CEPT1 (Choline/ethanolaminephosphotransferase 1) in Homo sapiens [Q9Y6K0] (entries 1 to 177 of 354)

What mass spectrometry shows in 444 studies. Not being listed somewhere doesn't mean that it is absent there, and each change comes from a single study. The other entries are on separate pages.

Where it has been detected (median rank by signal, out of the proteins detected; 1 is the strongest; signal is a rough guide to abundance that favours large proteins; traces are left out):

NCI-H660 cells [rank 500 of 9500 (1 study)]
KM12 cells [rank 430 of 6700 (1 study)]
intestinal organoid monolayers (Homo sapiens with microbial community) [rank 520 of 6300 (1 study)]
HMy2.C1R cells [rank 580 of 7700 (1 study)]
PEO1 cells [rank 600 of 6300 (1 study)]
OV231 cells [rank 670 of 7200 (1 study)]
H441 cells [rank 740 of 7700 (2 studies, 670 to 810)]
chronic lymphocytic leukemia cells [rank 550 of 4000 (2 studies, 520 to 570)]
skin tumor [rank 740 of 6500 (1 study)]
OVCAR-3 cells [rank 910 of 8700 (2 studies, 890 to 920)]
iPSC-derived endothelial cells [rank 840 of 6700 (1 study)]
blood outgrowth endothelial cells [rank 940 of 8300 (1 study)]
primary hepatocytes [rank 770 of 5400 (2 studies, 530 to 1000)]
articular chondrocytes [rank 930 of 7200 (1 study)]
T-REx-293 cells [rank 1100 of 8900 (1 study)]
BE(2)-C cells [rank 1000 of 7400 (1 study)]
QBI-293 cells [rank 1000 of 7000 (1 study)]
brain endothelial cells [rank 1100 of 8500 (1 study)]
lung endothelial cells [rank 1100 of 8500 (1 study)]
NCI-H292 cells [rank 950 of 6000 (1 study)]
endothelial colony forming cells [rank 1200 of 8300 (1 study)]
cardiac endothelial cells [rank 1200 of 8400 (1 study)]
iPSC-derived neurons [rank 1200 of 8100 (3 studies, 590 to 2100)]
induced pluripotent stem cells [rank 1200 of 7800 (7 studies, 550 to 3900)]
HEK293 Flp-In cells [rank 1200 of 8400 (1 study)]
fibroblasts [rank 930 of 4700 (3 studies, 710 to 4600)]
exocrine pancreas [rank 1100 of 5800 (2 studies, 960 to 1200)]
U-87 MG cells [rank 1200 of 7400 (3 studies, 620 to 4700)]
CD4+ T cells [rank 1300 of 7700 (2 studies)]
MEG-01 cells [rank 1300 of 7300 (2 studies, 800 to 1700)]
colorectal tumor [rank 1300 of 8000 (2 studies, 960 to 1700)]
aortic endothelial cells [rank 1400 of 8600 (1 study)]
liver metastasis [rank 1300 of 7000 (1 study)]
dermal fibroblasts [rank 1200 of 6200 (4 studies, 670 to 1800)]
kidney endothelial cells [rank 1400 of 8500 (1 study)]
patient-derived tumoroids [rank 1300 of 6600 (1 study)]
AGS cells [rank 1200 of 5300 (3 studies, 970 to 1800)]
IMR-90 cells [rank 1400 of 7500 (1 study)]
OV81.2 cells [rank 1400 of 7200 (1 study)]
PSN1 cells [rank 1600 of 8900 (1 study)]
liver endothelial cells [rank 1500 of 8400 (1 study)]
LP-1 cells [rank 1500 of 8100 (1 study)]
glioma stem cells [rank 1600 of 8500 (2 studies, 280 to 2900)]
induced hepatocytes [rank 1300 of 5900 (1 study)]
prostate cancer organoids [rank 1500 of 7100 (1 study)]
NCI-H23 cells [rank 1300 of 5400 (2 studies, 820 to 1900)]
pancreatic cancer cells [rank 1500 of 7000 (2 studies, 640 to 2400)]
colorectal cancer organoids [rank 1500 of 6400 (1 study)]
thoracic aorta [rank 1600 of 6800 (1 study)]
iPSC-derived astrocytes [rank 1600 of 6900 (3 studies, 660 to 2600)]
LNCaP cells [rank 1600 of 6300 (4 studies, 920 to 2600)]
cholangiocytes [rank 1800 of 7500 (1 study)]
monocyte-derived macrophages [rank 1600 of 5800 (4 studies, 780 to 3800)]
lung adenocarcinoma cells [rank 1800 of 7100 (2 studies, 1400 to 2200)]
glioblastoma [rank 1900 of 8300 (2 studies, 1600 to 2300)]
HUVEC [rank 2000 of 7500 (4 studies, 940 to 4500)]
prostate cancer cells [rank 2100 of 8400 (2 studies, 1600 to 2600)]
Panc-1 cells [rank 2000 of 7800 (3 studies, 1100 to 5200)]
placental villi (Homo sapiens with Zika virus) [rank 1300 of 3200 (1 study)]
HEK293 cells [rank 1900 of 7100 (24 studies, middle half 1200 to 2400)]
skeletal muscle [rank 1500 of 4400 (2 studies, 1300 to 1800)]
placental villi [rank 1300 of 3200 (1 study)]
iPSC-derived midbrain progenitor cells [rank 1900 of 6700 (1 study)]
EBC-1 cells [rank 2000 of 7100 (1 study)]
cerebral cortex [rank 1600 of 4700 (2 studies, 1000 to 2200)]
aortic valve [rank 1500 of 3800 (1 study)]
HepG2 cells [rank 2100 of 7700 (13 studies, middle half 1300 to 2700)]
neural stem cells [rank 2200 of 8400 (2 studies, 1700 to 2600)]
iPSC-derived cardiomyocytes [rank 2300 of 8800 (2 studies, 2100 to 2400)]
CD8+ CAR-T cells [rank 1900 of 6400 (1 study)]
iPSC-derived microglia [rank 1900 of 6500 (3 studies, 1400 to 4000)]
PC-3 cells [rank 2100 of 7200 (6 studies, 1200 to 4200)]
SH-SY5Y cells [rank 2300 of 8400 (5 studies, 1700 to 5500)]
pancreatic islets [rank 1900 of 5800 (2 studies, 1200 to 2600)]
colorectal adenoma [rank 2000 of 6300 (2 studies, 1200 to 2700)]
H1299 cells [rank 1900 of 5900 (2 studies, 1600 to 2200)]
THP-1 macrophages [rank 1800 of 4900 (5 studies, 910 to 3400)]
DU145 cells [rank 2000 of 6200 (2 studies, 1100 to 2900)]
left ventricle [rank 2100 of 6700 (2 studies, 2000 to 2100)]
U2OS cells [rank 2100 of 6700 (5 studies, 1100 to 4200)]
pancreas [rank 2100 of 6200 (3 studies, 2000 to 2900)]
Merkel cell carcinoma xenograft tumor (Homo sapiens with Mus musculus) [rank 2700 of 11000 (1 study)]
limbal epithelial stem cells [rank 1700 of 4100 (1 study)]
colon organoids [rank 2300 of 7500 (1 study)]
glioblastoma stem cells [rank 1300 of 2500 (1 study)]
HFF-1 cells [rank 2200 of 7200 (2 studies, 1100 to 3400)]
coronary artery endothelial cells [rank 1800 of 4800 (1 study)]
amnion [rank 1200 of 2100 (1 study)]
T47D cells [rank 2000 of 5900 (3 studies, 1700 to 4600)]
SW620 cells [rank 2200 of 6500 (1 study)]
VL-17A cells [rank 2100 of 6100 (1 study)]
Huh7 cells (Homo sapiens with Dengue virus) [rank 1200 of 1800 (1 study)]
liver [rank 2000 of 5300 (9 studies, middle half 1100 to 2400)]
cerebral organoids [rank 2300 of 7200 (2 studies, 2100 to 2600)]
skin organoid epidermis [rank 2300 of 7100 (1 study)]
MDA-MB-231 cells [rank 2100 of 6000 (10 studies, middle half 1300 to 3300)]
MV4-11 cells [rank 2300 of 7000 (4 studies, 860 to 3700)]
Huh7 cells [rank 2400 of 7600 (7 studies, 610 to 5100)]
C3A cells [rank 1600 of 3400 (1 study)]
A549 cells [rank 2400 of 7300 (8 studies, middle half 1400 to 3600)]
THP-1 cells [rank 2100 of 5600 (6 studies, 390 to 4100)]
skin [rank 2000 of 5100 (2 studies, 1000 to 3100)]
MCF10A cells [rank 2500 of 7200 (5 studies, 810 to 3500)]
craniopharyngioma [rank 2100 of 5300 (1 study)]
microglia [rank 2500 of 7200 (1 study)]
HEK293T cells [rank 2500 of 6700 (20 studies, middle half 1600 to 3200)]
HT-29 cells [rank 2900 of 9100 (3 studies, 2300 to 4000)]
HL-60 cells [rank 2300 of 5500 (2 studies, 1500 to 3000)]
HaCaT cells [rank 2900 of 9000 (2 studies, 1600 to 4200)]
K562 cells [rank 2600 of 7100 (11 studies, middle half 1700 to 3500)]
low-grade serous ovarian cancer cells [rank 1800 of 3400 (1 study)]
MM.1S cells [rank 2500 of 6100 (2 studies, 1800 to 3100)]
N/TERT-1 keratinocytes [rank 2600 of 6900 (1 study)]
transplanted colon organoids [rank 2600 of 6700 (1 study)]
triple-negative breast cancer cells [rank 1500 of 2300 (1 study)]
neural progenitor cells [rank 2800 of 7500 (2 studies, 2600 to 2900)]
A2780 cells [rank 2800 of 7600 (2 studies, 1900 to 3800)]
peripheral blood mononuclear cells [rank 2400 of 5500 (2 studies, 1000 to 3800)]
LM2 cells [rank 2800 of 7100 (1 study)]
HCT116 cells [rank 2700 of 6700 (11 studies, middle half 2300 to 3800)]
MelJuSo cells [rank 2800 of 6700 (1 study)]
organotypic epidermis [rank 2800 of 6700 (1 study)]
bone marrow plasma cells [rank 2400 of 4900 (2 studies, 1500 to 3200)]
HEK293A cells [rank 2200 of 4400 (1 study)]
dermal microvascular endothelial cells [rank 2800 of 6700 (2 studies, 1300 to 4200)]
SK-MEL-28 cells [rank 3500 of 11000 (1 study)]
hepatic stellate cells [rank 2700 of 6400 (1 study)]
astrocytes [rank 2400 of 4800 (2 studies, 1300 to 3400)]
HMC3 cells [rank 3100 of 8100 (2 studies, 1200 to 5000)]
MIA PaCa-2 cells [rank 2500 of 5200 (5 studies, 1100 to 3300)]
22Rv1 cells [rank 2700 of 6000 (3 studies, 1600 to 3000)]
hepatocytes [rank 2300 of 4500 (5 studies, 1400 to 3200)]
OVCAR-8 cells [rank 2700 of 6000 (1 study)]
BT-474 cells [rank 3100 of 7700 (2 studies)]
placenta barrier model [rank 2900 of 7000 (1 study)]
HT-1080 cells [rank 3200 of 8500 (2 studies, 1700 to 4800)]
LS174T cells [rank 2700 of 6000 (1 study)]
SW480 cells [rank 3300 of 8500 (3 studies, 1200 to 4100)]
trophectoderm-like cells [rank 3300 of 8600 (1 study)]
MDA-MB-468 cells [rank 3200 of 8200 (2 studies, 2100 to 4300)]
THP-1 cells (Homo sapiens with Semliki Forest virus) [rank 2500 of 4900 (1 study)]
MCF-7 cells [rank 3000 of 7000 (10 studies, middle half 1700 to 3800)]
Jurkat cells [rank 3000 of 6800 (9 studies, middle half 1900 to 3900)]
A375 cells [rank 3000 of 6800 (5 studies, 1700 to 3500)]
SW1463 cells [rank 3400 of 8600 (1 study)]
cultured cancer cells [rank 3400 of 8300 (1 study)]
SK-N-BE(2) cells [rank 3000 of 6600 (2 studies, 2600 to 3400)]
LPS141 cells [rank 3100 of 6600 (1 study)]
SK-BR-3 cells [rank 2800 of 5600 (1 study)]
T cells [rank 2700 of 5100 (1 study)]
Calu-3 cells (Homo sapiens with Severe acute respiratory syndrome coronavirus 2) [rank 3300 of 7500 (2 studies, 1500 to 5100)]
A431 cells [rank 3000 of 6200 (2 studies, 2800 to 3200)]
MDA-MB-231-LM2 cells [rank 2800 of 5600 (1 study)]
DLD-1 cells [rank 3700 of 9300 (2 studies, 3500 to 3800)]
umbilical vein endothelial cells [rank 2900 of 5900 (3 studies, 1400 to 3900)]
anterior lens capsule [rank 2800 of 5500 (1 study)]
OPM-2 cells [rank 3500 of 8100 (1 study)]
SUM159PT cells [rank 2900 of 5600 (2 studies, 2400 to 3300)]
DAOY cells [rank 3000 of 5900 (2 studies, 1700 to 4300)]
iPSC-derived dopaminergic neurons [rank 3600 of 8800 (1 study)]
lung tumor [rank 3200 of 6800 (2 studies)]
vertebra [rank 3000 of 5700 (1 study)]
HAP1 cells [rank 3400 of 7400 (6 studies, 1300 to 5600)]
UPMD2 cells [rank 2200 of 3200 (1 study)]
VCaP cells [rank 3100 of 6300 (2 studies, 2100 to 4100)]
colon goblet cells [rank 3200 of 6800 (1 study)]
bronchoalveolar lavage fluid [rank 2700 of 4600 (1 study)]
keratinocytes [rank 2400 of 3700 (2 studies, 2000 to 2800)]
intermediate monocytes [rank 2600 of 4100 (1 study)]
synovial membrane [rank 3300 of 7000 (1 study)]
skin fibroblasts [rank 2900 of 5100 (4 studies, 930 to 3300)]
EA.hy926 cells [rank 3700 of 7900 (2 studies, 2000 to 5500)]
jejunal enterocytes [rank 3300 of 6200 (1 study)]
leukemic stem/progenitor cells [rank 3800 of 7800 (1 study)]
skull [rank 3100 of 5100 (1 study)]
synovial fibroblasts [rank 3300 of 6000 (1 study)]
blood neutrophils [rank 2800 of 4300 (4 studies, 1600 to 3200)]